SPAC3A11.07 – Probable NADH-ubiquinone oxidoreductase C3A11.07, mitochondrial, Schizosaccharomyces pombe [O14121]

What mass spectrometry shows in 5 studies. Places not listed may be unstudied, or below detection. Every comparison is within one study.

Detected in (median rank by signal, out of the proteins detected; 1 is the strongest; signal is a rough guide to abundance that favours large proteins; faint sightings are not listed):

* cultured cells  #340 of 1800 (4 studies, 250 to 580)

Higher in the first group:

* phosphate-free medium for 4 h vs before starvation [Schizosaccharomyces pombe whole-cell lysates]: 1.3x
* phosphate-free medium for 8 h vs before starvation [Schizosaccharomyces pombe whole-cell lysates]: 1.9x
* phosphate-free medium for 12 h vs before starvation [Schizosaccharomyces pombe whole-cell lysates]: 2.2x
* phosphate-free medium for 24 h vs before starvation [Schizosaccharomyces pombe whole-cell lysates]: 3x